## Saccharomyces cerevisiae YRM1 (Zinc finger transcription factor YRM1)

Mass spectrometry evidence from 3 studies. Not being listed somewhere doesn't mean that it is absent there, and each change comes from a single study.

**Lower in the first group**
  Zeocin vs untreated, in wild-type cells — chromatin fraction of alpha-factor G1-arrested Saccharomyces cerevisiae cells — 1.4-fold (n=3)
  oleate vs glucose as carbon source — whole cells of Saccharomyces cerevisiae strain BY4741 — quantified only in glucose (n=4)

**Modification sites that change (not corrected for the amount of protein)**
  S12 phosphorylation (Q12340): nitrogen starvation vs exponential growth, wild type — Saccharomyces cerevisiae wild-type cells grown in synthetic dextrose complete medium — 1.5-fold higher (n=6)